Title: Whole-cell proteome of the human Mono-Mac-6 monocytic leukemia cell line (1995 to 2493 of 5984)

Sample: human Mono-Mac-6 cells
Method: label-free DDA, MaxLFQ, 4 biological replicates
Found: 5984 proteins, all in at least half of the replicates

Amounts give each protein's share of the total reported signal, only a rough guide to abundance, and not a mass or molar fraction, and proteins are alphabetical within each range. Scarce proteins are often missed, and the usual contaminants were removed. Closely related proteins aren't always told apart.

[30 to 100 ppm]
gene	description
AARS2	Alanine--tRNA ligase, mitochondrial
ABCB7	Iron-sulfur clusters transporter ABCB7, mitochondrial
ABCF3	ATP-binding cassette sub-family F member 3
ABRAXAS2	BRISC complex subunit Abraxas 2
ACAP2	Arf-GAP with coiled-coil, ANK repeat and PH domain-containing protein 2
ACSF2	Medium-chain acyl-CoA ligase ACSF2, mitochondrial
ACSL3	Fatty acid CoA ligase Acsl3
ADD3	Gamma-adducin
ADGRE5	Adhesion G protein-coupled receptor E5
ADI1	Acireductone dioxygenase
ADISSP	Adipose-secreted signaling protein
AGFG1	Arf-GAP domain and FG repeat-containing protein 1
AGL	Glycogen debranching enzyme
AGO2	Protein argonaute-2
AGTRAP	Type-1 angiotensin II receptor-associated protein
AHCYL1	S-adenosylhomocysteine hydrolase-like protein 1
AK4	Adenylate kinase 4, mitochondrial
AK6	Adenylate kinase isoenzyme 6
AKAP1	A-kinase anchor protein 1, mitochondrial
ALDH2	Aldehyde dehydrogenase, mitochondrial
ALDH3A2	Aldehyde dehydrogenase family 3 member A2
ALDH4A1	Delta-1-pyrroline-5-carboxylate dehydrogenase, mitochondrial
ANAPC1	Anaphase-promoting complex subunit 1
ANKRD44	Serine/threonine-protein phosphatase 6 regulatory ankyrin repeat subunit B
AP2S1	AP-2 complex subunit sigma
AP3M1	AP-3 complex subunit mu-1
APLP2	Amyloid beta precursor like protein 2
APPL1	DCC-interacting protein 13-alpha
ARF6	ADP-ribosylation factor 6
ARFIP1	Arfaptin-1
ARHGEF18	Rho guanine nucleotide exchange factor 18
ARMT1	Damage-control phosphatase ARMT1
ARSB	Arylsulfatase B
ASH2L	Set1/Ash2 histone methyltransferase complex subunit ASH2
ATP2A3	Sarcoplasmic/endoplasmic reticulum calcium ATPase 3
ATP5ME	ATP synthase F(0) complex subunit e, mitochondrial
ATP6AP2	Renin receptor
ATP6V0A1	V-type proton ATPase 116 kDa subunit a 1
ATP6V0A2	V-type proton ATPase 116 kDa subunit a 2
BCAP29	B-cell receptor-associated protein 29
BCAT2	Branched-chain-amino-acid aminotransferase, mitochondrial
BCKDHA	2-oxoisovalerate dehydrogenase subunit alpha, mitochondrial
BCL2L13	Bcl-2-like protein 13
BMS1	Ribosome biogenesis protein BMS1 homolog
BPTF	Nucleosome-remodeling factor subunit BPTF
BRAT1	Integrator complex assembly factor BRAT1
BROX	BRO1 domain-containing protein BROX
BST1	ADP-ribosyl cyclase/cyclic ADP-ribose hydrolase 2
BTAF1	TATA-binding protein-associated factor 172
C11orf54	Ester hydrolase C11orf54
C19orf53	Leydig cell tumor 10 kDa protein homolog
CALCOCO2	Calcium-binding and coiled-coil domain-containing protein 2
CAMK1	Calcium/calmodulin-dependent protein kinase type 1
CAMK2D	Calcium/calmodulin-dependent protein kinase type II subunit delta
CAPN2	Calpain-2 catalytic subunit
CARM1	Histone-arginine methyltransferase CARM1
CARS2	Probable cysteine--tRNA ligase, mitochondrial
CASP3	Caspase-3
CASP4	Caspase-4
CBX1	Chromobox protein homolog 1
CCDC88A	Girdin
CD47	Leukocyte surface antigen CD47
CD53	Leukocyte surface antigen CD53
CD99	CD99 antigen
CDK12	Cyclin-dependent kinase 12
CDKN2AIP	CDKN2A-interacting protein
CEBPA	CCAAT/enhancer-binding protein alpha
CELF1	CUGBP Elav-like family member 1
CERS2	Ceramide synthase 2
CHCHD2/CHCHD2P9	Coiled-coil-helix-coiled-coil-helix domain-containing protein 2
CHD1	Chromodomain-helicase-DNA-binding protein 1
CHMP2A	Charged multivesicular body protein 2a
CIP2A	Protein CIP2A
CISD1	CDGSH iron-sulfur domain-containing protein 1
CLASP1	CLIP-associating protein 1
CLEC11A	C-type lectin domain family 11 member A
CLPP	ATP-dependent Clp protease proteolytic subunit, mitochondrial
COIL	Coilin
COMMD9	COMM domain-containing protein 9
COPS6	COP9 signalosome complex subunit 6
COPS7B	COP9 signalosome complex subunit 7b
COX6C	Cytochrome c oxidase subunit 6C
CPPED1	Serine/threonine-protein phosphatase CPPED1
CREG1	Protein CREG1
CRKL	Crk-like protein
CSNK1A1/CSNK1A1L	Casein kinase I isoform alpha
CSNK2A2	Casein kinase II subunit alpha'
CST7	Cystatin-F
CSTF1	Cleavage stimulation factor subunit 1
CSTF2	Cleavage stimulation factor subunit 2
CTCF	Transcriptional repressor CTCF
CUL3	Cullin-3
CUL4B	Cullin-4B
CUL5	Cullin-5
CWC22	Pre-mRNA-splicing factor CWC22 homolog
CYBA	Cytochrome b-245 light chain
DCAF7	DDB1- and CUL4-associated factor 7
DDI2	Protein DDI1 homolog 2
DDRGK1	DDRGK domain-containing protein 1
DDX20	Probable ATP-dependent RNA helicase DDX20
DDX41	Probable ATP-dependent RNA helicase DDX41
DDX47	Probable ATP-dependent RNA helicase DDX47
DDX54	ATP-dependent RNA helicase DDX54
DDX56	Probable ATP-dependent RNA helicase DDX56
DGKZ	Diacylglycerol kinase zeta
DHX38	Pre-mRNA-splicing factor ATP-dependent RNA helicase PRP16
DHX8	ATP-dependent RNA helicase DHX8
DIABLO	Diablo IAP-binding mitochondrial protein
DIP2B	Disco-interacting protein 2 homolog B
DNAJB12	DnaJ homolog subfamily B member 12
DNAJC5	DnaJ homolog subfamily C member 5
DNASE2	Deoxyribonuclease-2-alpha
DNTTIP2	Deoxynucleotidyltransferase terminal-interacting protein 2
DOHH	Deoxyhypusine hydroxylase
DPP9	Dipeptidyl peptidase 9
DR1	Protein Dr1
DUS3L	tRNA-dihydrouridine(47) synthase [NAD(P)(+)]-like
DYNLL1	Dynein light chain 1, cytoplasmic
DYNLRB1	Dynein light chain roadblock-type 1
ECI1	Enoyl-CoA delta isomerase 1, mitochondrial
EDC3	Enhancer of mRNA-decapping protein 3
EDEM3	ER degradation-enhancing alpha-mannosidase-like protein 3
EEFSEC	Selenocysteine-specific elongation factor
EGLN1	Egl nine homolog 1
EHD4	EH domain-containing protein 4
EIF2AK2	Interferon-induced, double-stranded RNA-activated protein kinase
EIF2B4	Translation initiation factor eIF2B subunit delta
EIF2B5	Translation initiation factor eIF2B subunit epsilon
EIF4G3	Eukaryotic translation initiation factor 4 gamma 3
EML3	Echinoderm microtubule-associated protein-like 3
EML4	Echinoderm microtubule-associated protein-like 4
ERAP1	Endoplasmic reticulum aminopeptidase 1
ERCC2	General transcription and DNA repair factor IIH helicase subunit XPD
ESF1	ESF1 homolog
ETFDH	Electron transfer flavoprotein-ubiquinone oxidoreductase, mitochondrial
EVI2B	Protein EVI2B
EXOC2	Exocyst complex component 2
EXOC3	Exocyst complex component 3
EXOC7	Exocyst complex component 7
EXOSC4	Exosome complex component RRP41
FAM114A2	Protein FAM114A2
FAM136A	Protein FAM136A
FAM162A	Protein FAM162A
FAM50A	Protein FAM50A
FBP1	Fructose-1,6-bisphosphatase 1
FDXR	NADPH:adrenodoxin oxidoreductase, mitochondrial
FGD3	FYVE, RhoGEF and PH domain-containing protein 3
FIP1L1	Pre-mRNA 3'-end-processing factor FIP1
FKBP9	Peptidyl-prolyl cis-trans isomerase FKBP9
FNTA	Protein farnesyltransferase/geranylgeranyltransferase type-1 subunit alpha
FRG1	Protein FRG1
FRYL	Protein furry homolog-like
GABPA	GA-binding protein alpha chain
GALNT1	Polypeptide N-acetylgalactosaminyltransferase 1
GALNT2	Polypeptide N-acetylgalactosaminyltransferase 2
GAR1	H/ACA ribonucleoprotein complex subunit 1
GATAD2B	Transcriptional repressor p66-beta
GBA1	Lysosomal acid glucosylceramidase
GCDH	Glutaryl-CoA dehydrogenase, mitochondrial
GEMIN4	Gem-associated protein 4
GFUS	GDP-L-fucose synthase
GGA3	ADP-ribosylation factor-binding protein GGA3
GID8	Glucose-induced degradation protein 8 homolog
GINS3	DNA replication complex GINS protein PSF3
GIT2	ARF GTPase-activating protein GIT2
GLRX	Glutaredoxin-1
GLUL	Glutamine synthetase
GNAI3	Guanine nucleotide-binding protein G(i) subunit alpha-3
GNAQ	Guanine nucleotide-binding protein G(q) subunit alpha
GNL1	Guanine nucleotide-binding protein-like 1
GNL2	Nucleolar GTP-binding protein 2
GNPDA1	Glucosamine-6-phosphate deaminase 1
GNS	N-acetylglucosamine-6-sulfatase
GOLGA8R	Golgin subfamily A member 8R
GPD1L	Glycerol-3-phosphate dehydrogenase 1-like protein
GPKOW	G-patch domain and KOW motifs-containing protein
GPX4	Phospholipid hydroperoxide glutathione peroxidase GPX4
GSDMD	Gasdermin-D
GSN	Gelsolin
GTF2F2	General transcription factor IIF subunit 2
GTF3C5	General transcription factor 3C polypeptide 5
GTSF1	Gametocyte-specific factor 1
GYG1	Glycogenin-1
H0YIV9	Glutamyl-tRNA(Gln) amidotransferase subunit C, mitochondrial
HACD3	Very-long-chain (3R)-3-hydroxyacyl-CoA dehydratase 3
HCCS	Holocytochrome c-type synthase
HDHD5	Haloacid dehalogenase-like hydrolase domain-containing 5
HEATR3	HEAT repeat-containing protein 3
HECTD1	E3 ubiquitin-protein ligase HECTD1
HERC4	Probable E3 ubiquitin-protein ligase HERC4
HINT2	Adenosine 5'-monophosphoramidase HINT2
HNMT	Histamine N-methyltransferase
HSPA14	Heat shock 70 kDa protein 14
ICAM3	Intercellular adhesion molecule 3
IDH3G	Isocitrate dehydrogenase [NAD] subunit gamma, mitochondrial
IFI16	Gamma-interferon-inducible protein 16
IKBKG	NF-kappa-B essential modulator
INPPL1	Phosphatidylinositol 3,4,5-trisphosphate 5-phosphatase 2
INTS1	Integrator complex subunit 1
IPO11	Importin-11
IRAG2	Inositol 1,4,5-triphosphate receptor associated 2
IREB2	Iron-responsive element-binding protein 2
IRF5	Interferon regulatory factor 5
ISG20L2	Interferon-stimulated 20 kDa exonuclease-like 2
ITGA5	Integrin alpha-5
KIF15	Kinesin-like protein KIF15
KIF2C	Kinesin-like protein KIF2C
KIFC1	Kinesin-like protein KIFC1
KRI1	Protein KRI1 homolog
KYAT3	Kynurenine--oxoglutarate transaminase 3
LACTB	Serine beta-lactamase-like protein LACTB, mitochondrial
LAMTOR3	Ragulator complex protein LAMTOR3
LARP4B	La-related protein 4B
LARP7	La-related protein 7
LAS1L	Ribosomal biogenesis protein LAS1L
LEMD2	LEM domain-containing protein 2
LGALS3	Galectin-3
LIG3	DNA ligase 3
LIMA1	LIM domain and actin-binding protein 1
LIMD2	LIM domain-containing protein 2
LNPEP	Leucyl-cystinyl aminopeptidase
LPCAT1	Lysophosphatidylcholine acyltransferase 1
LPCAT2	Lysophosphatidylcholine acyltransferase 2
LRBA	Lipopolysaccharide-responsive and beige-like anchor protein
LSM12	Protein LSM12
LSM14A	Protein LSM14 homolog A
LSM3	U6 snRNA-associated Sm-like protein LSm3
LSM6	U6 snRNA-associated Sm-like protein LSm6
LSM7	U6 snRNA-associated Sm-like protein LSm7
LSM8	U6 snRNA-associated Sm-like protein LSm8
LSS	Lanosterol synthase
LTV1	Protein LTV1 homolog
LZIC	Protein LZIC
MAD2L1	Mitotic spindle assembly checkpoint protein MAD2A
MAGT1	Dolichyl-diphosphooligosaccharide--protein glycosyltransferase subunit MAGT1
MAPKAPK3	MAP kinase-activated protein kinase 3
MBD3	Methyl-CpG-binding domain protein 3
MBOAT7	Membrane-bound acylglycerophosphatidylinositol O-acyltransferase MBOAT7
MCCC2	Methylcrotonoyl-CoA carboxylase beta chain, mitochondrial
MCTS1	Malignant T-cell-amplified sequence 1
MEPCE	7SK snRNA methylphosphate capping enzyme
METTL3	N(6)-adenosine-methyltransferase catalytic subunit METTL3
MFAP1	Microfibrillar-associated protein 1
MGST1	Microsomal glutathione S-transferase 1
MICOS13	MICOS complex subunit MIC13
MORF4L1	Mortality factor 4-like protein 1
MOV10	Helicase MOV-10
MPHOSPH10	U3 small nucleolar ribonucleoprotein protein MPP10
MPP1	55 kDa erythrocyte membrane protein
MPST	3-mercaptopyruvate sulfurtransferase
MRC2	C-type mannose receptor 2
MRPL1	Large ribosomal subunit protein uL1m
MRPL13	Large ribosomal subunit protein uL13m
MRPL39	Large ribosomal subunit protein mL39
MRPL44	Large ribosomal subunit protein mL44
MRPL50	Large ribosomal subunit protein mL50
MRPS2	Small ribosomal subunit protein uS2m
MRPS22	Small ribosomal subunit protein mS22
MRPS23	Small ribosomal subunit protein mS23
MRPS27	Small ribosomal subunit protein mS27
MTA1	Metastasis-associated protein MTA1
MTX2	Metaxin-2
MYG1	MYG1 exonuclease
MYO9B	Unconventional myosin-IXb
MYOF	Myoferlin
NAE1	NEDD8-activating enzyme E1 regulatory subunit
NAPG	Gamma-soluble NSF attachment protein
NAXD	ATP-dependent (S)-NAD(P)H-hydrate dehydratase
NCDN	Neurochondrin
NCOA5	Nuclear receptor coactivator 5
NDC80	Kinetochore protein NDC80 homolog
NDE1	Nuclear distribution protein nudE homolog 1
NDRG3	Protein NDRG3
NDUFA13	NADH dehydrogenase [ubiquinone] 1 alpha subcomplex subunit 13
NDUFA4	Cytochrome c oxidase subunit NDUFA4
NDUFA9	NADH dehydrogenase [ubiquinone] 1 alpha subcomplex subunit 9, mitochondrial
NDUFS7	NADH dehydrogenase [ubiquinone] iron-sulfur protein 7, mitochondrial
NDUFV1	NADH dehydrogenase [ubiquinone] flavoprotein 1, mitochondrial
NECAP2	Adaptin ear-binding coat-associated protein 2
NELFA	Negative elongation factor A
NELFB	Negative elongation factor B
NELFCD	Negative elongation factor C/D
NENF	Neudesin
NFS1	Cysteine desulfurase
NIPBL	Nipped-B-like protein
NIPSNAP2	Protein NipSnap homolog 2
NLN	Neurolysin, mitochondrial
NMD3	60S ribosomal export protein NMD3
NOB1	RNA-binding protein NOB1
NOL6	Nucleolar protein 6
NOP16	Nucleolar protein 16
NPTN	Neuroplastin
NSUN5	28S rRNA (cytosine-C(5))-methyltransferase
NT5DC1	5'-nucleotidase domain-containing protein 1
NUBP2	Cytosolic Fe-S cluster assembly factor NUBP2
NUP35	Nucleoporin NUP35
NUP58	Nucleoporin p58/p45
NUP88	Nuclear pore complex protein Nup88
OS9	Protein OS-9
OSBPL1A	Oxysterol-binding protein-related protein 1
OSBPL8	Oxysterol-binding protein-related protein 8
PALM2AKAP2	PALM2-AKAP2 fusion protein
PANK4	4'-phosphopantetheine phosphatase
PBDC1	Protein PBDC1
PCCA	Propionyl-CoA carboxylase alpha chain, mitochondrial
PCCB	Propionyl-CoA carboxylase beta chain, mitochondrial
PCYT1A	Choline-phosphate cytidylyltransferase A
PDCD6	Programmed cell death protein 6
PDCL3	Phosducin-like protein 3
PDIA5	Protein disulfide-isomerase A5
PELP1	Proline-, glutamic acid- and leucine-rich protein 1
PEX19/DCAF8	Peroxisomal biogenesis factor 19
PGM3	Phosphoacetylglucosamine mutase
PGRMC2	Membrane-associated progesterone receptor component 2
PHF3	PHD finger protein 3
PHIP	PH-interacting protein
PHRF1	PHD and RING finger domain-containing protein 1
PI4KA	Phosphatidylinositol 4-kinase alpha
PIGS	GPI-anchor transamidase component PIGS
PIGT	GPI-anchor transamidase component PIGT
PIK3R1	Phosphatidylinositol 3-kinase regulatory subunit alpha
PIK3R4	Phosphoinositide 3-kinase regulatory subunit 4
PIR	Pirin
PLCG2	1-phosphatidylinositol 4,5-bisphosphate phosphodiesterase gamma-2
PLD3	5'-3' exonuclease PLD3
POFUT1	GDP-fucose protein O-fucosyltransferase 1
POGZ	Pogo transposable element with ZNF domain
POLA1	DNA polymerase alpha catalytic subunit
POLDIP2	Polymerase delta-interacting protein 2
POLR1B	DNA-directed RNA polymerase I subunit RPA2
POLR1D	DNA-directed RNA polymerases I and III subunit RPAC2
POLR2C	DNA-directed RNA polymerase II subunit RPB3
POLRMT	DNA-directed RNA polymerase, mitochondrial
PPAN	Suppressor of SWI4 1 homolog
PPFIA1	Liprin-alpha-1
PPIG	Peptidyl-prolyl cis-trans isomerase G
PPIH	Peptidyl-prolyl cis-trans isomerase H
PPIL4	Peptidyl-prolyl cis-trans isomerase-like 4
PPIP5K2	Inositol hexakisphosphate and diphosphoinositol-pentakisphosphate kinase 2
PPME1	Protein phosphatase methylesterase 1
PPP1CB	Serine/threonine-protein phosphatase PP1-beta catalytic subunit
PPP1R18	Phostensin
PPP2R1B	Serine/threonine-protein phosphatase 2A 65 kDa regulatory subunit A beta isoform
PPP4R3A	Serine/threonine-protein phosphatase 4 regulatory subunit 3A
PREB	Guanine nucleotide-exchange factor SEC12
PREX1	Phosphatidylinositol 3,4,5-trisphosphate-dependent Rac exchanger 1 protein
PRIM2	DNA primase large subunit
PSMB10	Proteasome subunit beta type-10
PSMB9	Proteasome subunit beta type-9
PSME4	Proteasome activator complex subunit 4
PSMF1	Proteasome inhibitor PI31 subunit
PSMG2	Proteasome assembly chaperone 2
PTBP3	Polypyrimidine tract-binding protein 3
PTCD3	Small ribosomal subunit protein mS39
PTGES2	Prostaglandin E synthase 2
PTPN12	Tyrosine-protein phosphatase non-receptor type 12
PTPN23	Tyrosine-protein phosphatase non-receptor type 23
PXK	PX domain-containing protein kinase-like protein
PYM1	Partner of Y14 and mago
QNG1	Queuosine 5'-phosphate N-glycosylase/hydrolase
QPRT	Nicotinate-nucleotide pyrophosphorylase [carboxylating]
RAB44	Ras-related protein Rab-44
RAB8A	Ras-related protein Rab-8A
RABGGTA	Geranylgeranyl transferase type-2 subunit alpha
RABL6	Rab-like protein 6
RAD23A	UV excision repair protein RAD23 homolog A
RALA	Ras-related protein Ral-A
RANBP9	Ran-binding protein 9
RASAL3	RAS protein activator like-3
RBM17	Splicing factor 45
RBM27	RNA-binding protein 27
RBM6	RNA-binding protein 6
RCOR1	REST corepressor 1
RELA	RELA protein
RHOT2	Mitochondrial Rho GTPase 2
RIC8A	Chaperone Ric-8A
RNASE3	Eosinophil cationic protein
RNASEH2C	Ribonuclease H2 subunit C
RPF2	Ribosome production factor 2 homolog
RPL7L1	Ribosomal protein uL30-like
RPRD1A	Regulation of nuclear pre-mRNA domain-containing protein 1A
RPRD2	Regulation of nuclear pre-mRNA domain-containing protein 2
RPS27L	Ribosomal protein eS27-like
RREB1	Ras-responsive element-binding protein 1
RRP8	Ribosomal RNA-processing protein 8
RRP9	U3 small nucleolar RNA-interacting protein 2
RSF1	Remodeling and spacing factor 1
RTCA	RNA 3'-terminal phosphate cyclase
RTF1	RNA polymerase-associated protein RTF1 homolog
RTF2	Replication termination factor 2
SCAF11	Protein SCAF11
SCAMP1	Secretory carrier-associated membrane protein 1
SCCPDH	Saccharopine dehydrogenase-like oxidoreductase
SDAD1	Protein SDA1 homolog
SDF2L1	Stromal cell-derived factor 2-like protein 1
SEC24A	Protein transport protein Sec24A
SEH1L	Nucleoporin SEH1
SH3BP1	SH3 domain-binding protein 1
SH3GL1	Endophilin-A2
SHTN1	Shootin-1
SIPA1	Signal-induced proliferation-associated protein 1
SKIC2	Superkiller complex protein 2
SLC16A1	Monocarboxylate transporter 1
SLC25A11	Mitochondrial 2-oxoglutarate/malate carrier protein
SLC25A19	Mitochondrial thiamine pyrophosphate carrier
SLC35B2	Adenosine 3'-phospho 5'-phosphosulfate transporter 1
SLC4A1AP	Kanadaptin
SMARCA2	SWI/SNF-related matrix-associated actin-dependent regulator of chromatin subfamily A member 2
SMARCB1	SWI/SNF-related matrix-associated actin-dependent regulator of chromatin subfamily B member 1
SMPD4	Sphingomyelin phosphodiesterase 4
SNRPE	Small nuclear ribonucleoprotein E
SPCS1	Signal peptidase complex subunit 1
SPEN	Msx2-interacting protein
SPG21	Maspardin
SPG7	Mitochondrial inner membrane m-AAA protease component paraplegin
SRGAP2	SLIT-ROBO Rho GTPase-activating protein 2
SSR3	Translocon-associated protein subunit gamma
STK24	Serine/threonine-protein kinase 24
STRN	Striatin
STX3	Syntaxin-3
STXBP3	Syntaxin-binding protein 3
STXBP5	Syntaxin-binding protein 5
SUCLA2	Succinate--CoA ligase [ADP-forming] subunit beta, mitochondrial
SUGP2	SURP and G-patch domain-containing protein 2
SUMF2	Inactive C-alpha-formylglycine-generating enzyme 2
SUPV3L1	ATP-dependent RNA helicase SUPV3L1, mitochondrial
SYAP1	Synapse-associated protein 1
SYNGR2	Synaptogyrin-2
SYPL1	Synaptophysin-like protein 1
TACC1	Transforming acidic coiled-coil-containing protein 1
TACC3	Transforming acidic coiled-coil-containing protein 3
TAP2	Antigen peptide transporter 2
TARS2	Threonine--tRNA ligase, mitochondrial
TASOR	Protein TASOR
TBL2	Transducin beta-like protein 2
TCIRG1	V-type proton ATPase 116 kDa subunit a 3
THOC1	THO complex subunit 1
THOC3	THO complex subunit 3
THOC5	THO complex subunit 5
THUMPD3	tRNA (guanine(6)-N(2))-methyltransferase THUMP3
TIMM8A	Mitochondrial import inner membrane translocase subunit Tim8 A
TIMM9	Mitochondrial import inner membrane translocase subunit Tim9
TKFC	Triokinase/FMN cyclase
TM9SF4	Transmembrane 9 superfamily member 4
TMED3	Transmembrane emp24 domain-containing protein 3
TMED4	Transmembrane emp24 domain-containing protein 4
TMED5	Transmembrane emp24 domain-containing protein 5
TMEM205	Transmembrane protein 205
TMEM214	Transmembrane protein 214
TMEM30A	Cell cycle control protein 50A
TMT1B	Thiol S-methyltransferase TMT1B
TOMM22	Mitochondrial import receptor subunit TOM22 homolog
TOMM34	Mitochondrial import receptor subunit TOM34
TONSL	Tonsoku-like protein
TP53BP1	TP53-binding protein 1
TPMT	Thiopurine S-methyltransferase
TPX2	Targeting protein for Xklp2
TRAPPC8	Trafficking protein particle complex subunit 8
TRIP6	Thyroid receptor-interacting protein 6
TRMT1	tRNA (guanine(26)-N(2))-dimethyltransferase
TRNT1	CCA tRNA nucleotidyltransferase 1, mitochondrial
TSPO	Translocator protein
TSR1	Pre-rRNA-processing protein TSR1 homolog
TST	Thiosulfate sulfurtransferase
TTI1	TELO2-interacting protein 1 homolog
TUBGCP2	Gamma-tubulin complex component 2
TXNDC9	Thioredoxin domain-containing protein 9
UBA3	NEDD8-activating enzyme E1 catalytic subunit
UBA7	Ubiquitin-like modifier-activating enzyme 7
UBE2C	Ubiquitin-conjugating enzyme E2 C
UBE2V2	Ubiquitin-conjugating enzyme E2 variant 2
UBE2Z	Ubiquitin-conjugating enzyme E2 Z
UBE4A	Ubiquitin conjugation factor E4 A
UQCRB	Cytochrome b-c1 complex subunit 7
USP19	Ubiquitin carboxyl-terminal hydrolase 19
USP4	Ubiquitin carboxyl-terminal hydrolase 4
USP48	Ubiquitin carboxyl-terminal hydrolase 48
USP8	Ubiquitin carboxyl-terminal hydrolase 8
UTP14A	U3 small nucleolar RNA-associated protein 14 homolog A
UTP18	U3 small nucleolar RNA-associated protein 18 homolog
VAMP7	Vesicle-associated membrane protein 7
VCPIP1	Deubiquitinating protein VCPIP1
VIRMA	Protein virilizer homolog
VPS26B	Vacuolar protein sorting-associated protein 26B
VPS29	Vacuolar protein sorting-associated protein 29
WDR18	WD repeat-containing protein 18
WDR5	WD repeat-containing protein 5
WIPF1	WAS/WASL-interacting protein family member 1
XPO4	Exportin-4
XRCC1	DNA repair protein XRCC1
YME1L1	ATP-dependent zinc metalloprotease YME1L1
ZC3H14	Zinc finger CCCH domain-containing protein 14
ZC3H18	Zinc finger CCCH domain-containing protein 18
ZC3H4	Zinc finger CCCH domain-containing protein 4
ZC3H7A	Zinc finger CCCH domain-containing protein 7A
ZCCHC8	Zinc finger CCHC domain-containing protein 8
ZEB2	Zinc finger E-box-binding homeobox 2
ZMYM3	Zinc finger MYM-type protein 3
ZNF598	E3 ubiquitin-protein ligase ZNF598